== miaA – tRNA dimethylallyltransferase, Pseudomonas aeruginosa [Q9HUL9] ==

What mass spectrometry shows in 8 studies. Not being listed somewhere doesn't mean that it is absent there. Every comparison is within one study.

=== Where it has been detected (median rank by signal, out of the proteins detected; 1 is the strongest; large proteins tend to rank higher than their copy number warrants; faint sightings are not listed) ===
- cultured cells (Pseudomonas aeruginosa with Pseudomonas phage WCHPA-P1) [no. 1500 of 3400 (1 study)]
- cultured cells (Pseudomonas aeruginosa with Pseudomonas phage phiKZ) [no. 2200 of 3300 (1 study)]
- cultured cells [no. 2400 of 3600 (6 studies, 1600 to 2800)]

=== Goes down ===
- Pseudomonas aeruginosa PA14 cultures | miaA deletion vs wild type | quantified only in wild type (n=3)